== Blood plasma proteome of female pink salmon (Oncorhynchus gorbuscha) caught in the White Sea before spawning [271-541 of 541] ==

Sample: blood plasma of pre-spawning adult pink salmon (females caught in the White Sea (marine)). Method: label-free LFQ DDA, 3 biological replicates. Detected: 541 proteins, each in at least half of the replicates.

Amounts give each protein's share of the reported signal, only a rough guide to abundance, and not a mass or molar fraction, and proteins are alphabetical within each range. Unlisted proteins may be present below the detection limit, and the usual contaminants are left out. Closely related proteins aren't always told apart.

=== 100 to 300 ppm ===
A0A8C7CPQ3 (Matrix metallopeptidase 2); A0A8C7GJC1 (Complement C3); A0A8C7HJ27 (Zona pellucida sperm-binding protein 4); A0A8C7IVB7 (Histone H1); A0A8C7JVF9 (Ig-like domain-containing protein); A0A8C7LIG9 (Phosphoglycerate mutase 2 (muscle)); A0A8C7UGV1 (Uncharacterized protein); APOC-Ib (Apolipoprotein C Ib); cpn1 (Carboxypeptidase N subunit 1); GSONMT00006729001 (Bleomycin hydrolase); GSONMT00031687001 (A2M_N_2 domain-containing protein); GSONMT00034115001 (Glucose-6-phosphate isomerase); GSONMT00068406001 (C1q domain-containing protein); H33 (Histone H3); HSPA8 (Heat shock cognate 70 kDa protein); LOC100135938 (Extracellular matrix protein 1); LOC101268953 (Transcobalamin-2); LOC109868912 (Para-nitrobenzyl esterase); LOC109876109 (Fructose-1,6-bisphosphatase 1); LOC109883787 (Fatty acid-binding protein, heart-like); LOC109892783 (Phosphoglycerate kinase 1); LOC109901831 (Glyceraldehyde-3-phosphate dehydrogenase); LOC109903702 (thiopurine S-methyltransferase).
LOC109909104 (Complement C4); LOC110487064 (Galectin-3-binding protein A-like); LOC110509956 (Cofilin-2-like); LOC110510190 (Apolipoprotein A-IV); LOC110517084 (Protein S100); LOC110520890 (Ictacalcin-like); LOC112218828 (Glucose-6-phosphate isomerase-like); LOC112220120 (Peptidyl-prolyl cis-trans isomerase A-like); LOC112250178 (Clusterin-like); LOC112264866 (Elongation factor 1-alpha, oocyte form); LOC116361913 (Beta-galactoside-binding lectin-like); rbp4 (Retinol binding protein 4); ttr (Transthyretin).

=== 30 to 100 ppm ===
A0A8C7CTG5 (Ig-like domain-containing protein); A0A8C7F0X4 (Macrophage stimulating 1); A0A8C7HGH6 (C-type lectin domain-containing protein); A0A8C7MS37 (SUEL-type lectin domain-containing protein); A0A8C7QEQ1 (Aspartyl aminopeptidase); A0A8C7RUK0 (Proteasome 20S subunit alpha 2); A0A8C7SG15 (SRCR domain-containing protein); A0A8C7SXG2 (Uncharacterized protein); A0A8C7VC81 (Actin related protein 2/3 complex, subunit 2); A0A8C8FZY3 (Fibulin 1); A0A8C8G409 (L-lactate dehydrogenase); A0A8C8HDH3 (Uncharacterized protein); A0A8C8HQC7 (Ig-like domain-containing protein); A0A8C8I8Z9 (Neuropilin 2a); A0A8C8IKA5 (Rho GDP dissociation inhibitor (GDI) alpha).
A0A8C8JMP8 (WAP four-disulfide core domain 2); A0A8C8LQC5 (Calpain, small subunit 1 b); ANPEP (AP-3 complex subunit sigma-2); BLVRB (Flavin reductase); c1qb (C1q domain-containing protein); c3-3 (Complement component C3-3); C6orf58 (Chromosome 6 open reading frame 58); CAT (Catalase-like); CHIA (Fibrinogen C-terminal domain-containing protein); CKM (Creatine kinase, M-type); COL6A1 (Collagen type VI alpha 1 chain); FSTL1 (Follistatin-like 1b); GAPDH (Glyceraldehyde-3-phosphate dehydrogenase); GM2A (GM2 ganglioside activator); GOT1 (Aspartate aminotransferase, cytoplasmic-like).
gpx4a1 (Glutathione peroxidase 4a1); GSONMT00001777001 (6-phosphogluconate dehydrogenase, decarboxylating); GSONMT00004853001 (SelP_N domain-containing protein); GSONMT00017586001 (Collagen alpha-3(VI) chain); GSONMT00017587001 (VWFA domain-containing protein); GSONMT00023947001 (Ig-like domain-containing protein); GSONMT00026258001 (Osteoglycin, paralog a); GSONMT00031822001 (Ig-like domain-containing protein); GSONMT00035681001 (Glucose-6-phosphate 1-dehydrogenase); GSONMT00040011001 (Ig-like domain-containing protein); GSONMT00043518001 (Ig-like domain-containing protein); GSONMT00051942001 (Uncharacterized protein); GSONMT00057817001 (SRCR domain-containing protein); GSONMT00072787001 (Laminin G domain-containing protein); GSONMT00078505001 (Plastin-3).
HSP90BB (Heat shock 90kDa protein 1 beta isoform b); IGHV7-4-1 (Immunoglobulin heavy variable 7-4-1); L (Lysozyme g-like 2); lcat (Lecithin-cholesterol acyltransferase); LOC100136251 (Leukocyte elastase inhibitor); LOC109865818 (Si:ch211-183d21.1); LOC109865838 (Peroxiredoxin-1); LOC109866543 (Clusterin); LOC109870697 (Plastin-2); LOC109872140 (Mannose-specific lectin-like); LOC109876033 (Complement C3-like); LOC109876398 (Complement C1q-like protein 4); LOC109876472 (Metalloproteinase inhibitor 2); LOC109878675 (Coronin-1A); LOC109881571 (Putative aminopeptidase W07G4.4).
LOC109882534 (Beta-2-microglobulin-like); LOC109885742 (Immunoglobulin lambda-1 light chain-like); LOC109887336 (Apolipoprotein B-100-like); LOC109888471 (Peptidase D); LOC109898066 (Gelsolin); LOC109898136 (Phosphoglucomutase-1-like); LOC109899641 (Pentraxin family member); LOC109901509 (C-type lectin domain family 3, member Ba); LOC109904129 (Creatine kinase, testis isozyme); LOC109906729 (Apolipoprotein Eb); LOC109907329 (Fatty acid-binding protein, heart); LOC109908043 (Properdin); LOC110495519 (Coagulation factor VII-like); LOC110526547 (Proteasome 20S subunit alpha 1); LOC110531845 (Ependymin-like).
LOC110534089 (Lipocalin-like); LOC112220509 (Pentraxin fusion protein-like); LOC112223391 (Nucleoside diphosphate kinase A-like); LOC112225107 (Actin-related protein 3-like); LOC112227091 (Gelsolin-like); LOC112238133 (Transforming growth factor-beta-induced protein ig-h3-like); LOC112239137 (Tubulin, alpha 8 like 2); LOC112241299 (Fish-egg lectin-like); LOC112245356 (Zona pellucida sperm-binding protein 4-like); LOC112248701 (DNA excision repair protein ERCC-6-like 2); LOC112250437 (Protein Z-dependent protease inhibitor-like); LOC112250866 (Elongation factor 2); LOC112252301 (Coactosin-like protein); LOC112253031 (Multiple inositol polyphosphate phosphatase 1-like); LOC112267292 (Dipeptidyl peptidase 1-like).
MDH1 (Malate dehydrogenase 1); olfml3 (Olfactomedin like 3); om-i (Ependymin); PROF1 (Profilin); PTX3 (Pentraxin 3); pvalb1 (Parvalbumin); Q9DFF3 (Putative lysozyme CII); TCBP1 (Trout C-polysaccharide binding protein 1, isoform 4); TKTL2 (Transketolase); YWHAB (Tyrosine 3-monooxygenase/tryptophan 5-monooxygenase activation protein beta).

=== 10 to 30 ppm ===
A0A060X4B3 (Alcohol dehydrogenase 5); A0A8C7DSN6 (Actinin, alpha 1); A0A8C7F6F4 (Fibrinogen-like protein 1); A0A8C7H0E6 (Glutamate dehydrogenase 1b); A0A8C7HG37 (Type-4 ice-structuring protein LS-12-like); A0A8C7HPN8 (Prolylcarboxypeptidase (angiotensinase C)); A0A8C7JFT7 (Ig-like domain-containing protein); A0A8C7JIV2 (Fibronectin 1a); A0A8C7KP42 (Fumarylacetoacetase); A0A8C7LN41 (Calpain 2, (m/II) large subunit b); A0A8C7LTV6 (ZRAB1B, member RAS oncogene family a); A0A8C7W0J6 (Cathepsin D).
A0A8C8EUR0 (Heat shock protein 5); A0A8C8F5H7 (SUEL-type lectin domain-containing protein); A0A8C8FSL0 (GDP dissociation inhibitor 2); A0A8C8HJZ8 (Ig-like domain-containing protein); A0A8C8HY19 (Cathepsin Ba); A0A8C8I6L8 (Uncharacterized protein); A0A8C8JSQ2 (Ig-like domain-containing protein); A0A8C8M6K3 (Coagulation factor VII, like); A9YVA2 (Beta-globin); AHNAK (AHNAK nucleoprotein); aldh7a1 (Aldehyde dehydrogenase 7 family, member A1); arf1 (ADP-ribosylation factor 1).
ARPC1B (Actin related protein 2/3 complex, subunit 1B); ARPC4 (Actin-related protein 2/3 complex subunit 4-like); CPQ (Carboxypeptidase Q); eef1b2 (Eukaryotic translation elongation factor 1 beta 2); GSONMT (Cathepsin A); GSONMT00017061001 (Uncharacterized protein); GSONMT00019805001 (Fibrillar collagen NC1 domain-containing protein); GSONMT00024581001 (Tubulin beta chain); GSONMT00035790001 (alpha-1,2-Mannosidase); GSONMT00036388001 (RRM domain-containing protein); GSONMT00036751001 (Proteasome subunit beta); GSONMT00036938001 (FAM20 C-terminal domain-containing protein).
GSONMT00037945001 (C1q domain-containing protein); GSONMT00045659001 (Serine protease 16); GSONMT00051192001 (Plastocyanin-like domain-containing protein); GSONMT00051847001 (Glutathione peroxidase); GSONMT00064360001 (C-type lectin domain-containing protein); GSONMT00067709001 (CYTOSOL_AP domain-containing protein); GSONMT00069383001 (Peroxiredoxin-5); GSTP1 (Glutathione S-transferase pi 1); LOC100136736 (Uncharacterized protein); LOC109865323 (Low-density lipoprotein receptor-like); LOC109865657 (Complement C3); LOC109867148 (Poly(U)-specific endoribonuclease-C).
LOC109867301 (Zona pellucida sperm-binding protein 4-like); LOC109869547 (Tubulin alpha-8 chain-like); LOC109872078 (Actin related protein 2/3 complex, subunit 5A); LOC109872237 (Transferrin receptor protein 1); LOC109873939 (Peptidylprolyl isomerase Ab (cyclophilin A)); LOC109876046 (Actin related protein 2a); LOC109877076 (UTP--glucose-1-phosphate uridylyltransferase-like); LOC109878706 (Thrombospondin-1-like); LOC109880855 (Phosphoglycerate mutase 1); LOC109883379 (Glutathione S-transferase A); LOC109885061 (Leucine-rich repeat-containing protein 23-like); LOC109885607 (Cartilage acidic protein 1-like).
LOC109889110 (Malate dehydrogenase, cytoplasmic-like); LOC109898286 (Cathepsin D); LOC109899224 (Eukaryotic translation initiation factor 5A-1-like); LOC109900592 (Proteasome 20S subunit alpha 6b); LOC109901324 (Papilin-like); LOC109904973 (Hypoxanthine-guanine phosphoribosyltransferase); LOC109906297 (Coagulation factor X-like); LOC109907166 (Proteasome subunit alpha type-2); LOC109909102 (Periostin); LOC109909159 (Heat shock cognate 70 kDa protein-like); LOC109909166 (Activated leukocyte cell adhesion molecule b); LOC109909244 (Heat shock 70 kDa protein 13).
LOC110486011 (UTP--glucose-1-phosphate uridylyltransferase-like); LOC110488823 (GTP-binding nuclear protein Ran); LOC110494817 (Glycerol-3-phosphate dehydrogenase); LOC110496544 (Fatty acid binding protein 11a); LOC110513772 (Myosin heavy chain, fast skeletal muscle-like); LOC110526618 (Dipeptidase); LOC110528433 (Inter-alpha-trypsin inhibitor heavy chain H3-like); LOC110532640 (Tubulin alpha-1C chain); LOC110533832 (Moesin-like); LOC112215806 (Collagen alpha-1(II) chain-like); LOC112220278 (Betaine--homocysteine S-methyltransferase 1-like); LOC112234830 (Elongation factor 1-gamma-like).
LOC112245009 (Vinculin-like); LOC112251291 (Proteasome subunit alpha type-7-like); LOC112252396 (Tropomyosin alpha-1 chain-like); LOC112254191 (Cysteine and glycine-rich protein 1-like); LOC112260753 (C3/C5 convertase); LOC112263246 (Annexin A1-like); LOC116366502 (WAP four-disulfide core domain protein 2-like); minpp1 (Multiple inositol-polyphosphate phosphatase 1b); Nkef (Natural killer cell enhancement factor); postn (Periostin); pros1 (Protein S); PSA3 (Proteasome 20S subunit alpha 3).
PSA4 (Proteasome subunit alpha type); psma5 (Proteasome 20S subunit alpha 5); rcn3 (Reticulocalbin 3, EF-hand calcium binding domain); si:ch1073-280e3.1 (C3/C5 convertase); TAGLN (Transgelin); ube2v2 (Ubiquitin-conjugating enzyme E2 variant 2); WDR1 (WD repeat domain 1).

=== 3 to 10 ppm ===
A0A8C7KGM7 (Ig-like domain-containing protein); A0A8C7Q1G7 (Ig-like domain-containing protein); A0A8C7QTF4 (Mannose receptor, C type 1a); A0A8C7QXL8 (Homogentisate 1,2-dioxygenase); A0A8C7RD67 (RRM domain-containing protein); amh (Anti-Mullerian hormone); fgl1b (Fibrinogen C-terminal domain-containing protein); GBP2 (Guanylate-binding protein 1-like); GLO1 (Lactoylglutathione lyase-like); gnmt (Glycine N-methyltransferase); GSONMT00001089001 (Ig-like domain-containing protein); GSONMT00005896001 (Uncharacterized protein); GSONMT00026026001 (Tubulin beta chain); GSONMT00045747001 (Tumor protein, translationally-controlled 1); GSONMT00055933001 (VWFA domain-containing protein); GSONMT00073226001 (Ig-like domain-containing protein); LOC109882442 (Lysosomal protective protein); LOC109896535 (Thioredoxin-like).
LOC109901755 (Gamma-glutamylcyclotransferase); LOC110490236 (Aldose reductase-like); LOC110524004 (Profilin-2-like); LOC110531476 (Eukaryotic initiation factor 4A-I); LOC110532093 (Rho-related GTP-binding protein RhoA-B); LOC112219584 (Ubiquitin-conjugating enzyme E2L 3b); LOC112220866 (Four and a half LIM domains protein 1-like); LOC112221040 (Alcohol dehydrogenase class-3); LOC112233175 (NPC intracellular cholesterol transporter 2-like); LOC112256106 (Fructose-bisphosphate aldolase B-like); LOC112258478 (Adenylosuccinate lyase-like); PRDX6 (1-Cys peroxiredoxin); PSAP (Prosaposin); RAB7A (Ras-related protein rab7-like).